Title: Rhodotorula toruloides RHTO_02050 (DNA/RNA helicase, DEAD/DEAH box type) [M7XBP3]

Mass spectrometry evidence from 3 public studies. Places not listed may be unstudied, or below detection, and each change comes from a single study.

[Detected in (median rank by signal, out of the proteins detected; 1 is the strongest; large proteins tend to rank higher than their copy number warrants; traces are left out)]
• cultured cells [#700 of 2800 (3 studies, 330 to 1100)]

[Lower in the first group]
• 120 h stationary phase vs 48 h exponential phase [Rhodotorula toruloides cells grown on xylose in batch bioreactors]: 1.8x (n=3)
• 168 h late stationary phase vs 48 h exponential phase [Rhodotorula toruloides cells grown on xylose in batch bioreactors]: 1.6x (n=3)